# Plasmodium berghei PBANKA_0112100 – AP2 domain transcription factor, putative

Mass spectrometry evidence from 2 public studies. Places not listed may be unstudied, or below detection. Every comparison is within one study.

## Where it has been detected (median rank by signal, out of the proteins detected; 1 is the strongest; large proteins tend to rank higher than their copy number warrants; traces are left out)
schizonts; no. 93 of 1800 (1 study)

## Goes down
gexp15 knockout vs parental wild type — saponin-treated schizonts purified from infected mice, Plasmodium berghei ANKA — 1.5-fold (n=4)

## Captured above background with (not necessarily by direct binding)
mCherry-PP1c pull-down vs wild-type control pull-down — anti-RFP pull-downs from Plasmodium berghei ANKA schizonts — 8.5-fold (n=5)